Title: ZMO0176 (Transketolase) in Zymomonas mobilis

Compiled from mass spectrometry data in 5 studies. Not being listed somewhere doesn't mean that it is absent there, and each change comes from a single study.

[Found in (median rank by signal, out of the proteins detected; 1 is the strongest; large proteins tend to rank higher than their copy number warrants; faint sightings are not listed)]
cultured cells  rank 250 of 1500 (5 studies, 200 to 490)

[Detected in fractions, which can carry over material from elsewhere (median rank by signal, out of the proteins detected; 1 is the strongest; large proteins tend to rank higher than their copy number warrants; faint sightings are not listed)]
cultured cells, culture medium  rank 340 of 1200 (1 study)

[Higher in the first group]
100% hydrolysate vs minimal medium, in Zymomonas mobilis ZM4 cultures grown anaerobically: 1.5× (n=3)

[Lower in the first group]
cellobiose-adapted growth vs glucose growth, in cell pellets of Zymomonas mobilis ZM4 expressing Caulobacter crescentus glycosyl hydrolase GH3: 3× (n=3)
cellobiose-adapted growth vs glucose growth, in extracellular fraction (culture supernatant) of Zymomonas mobilis ZM4 expressing Caulobacter crescentus glycosyl hydrolase GH3: 2.5× (n=3)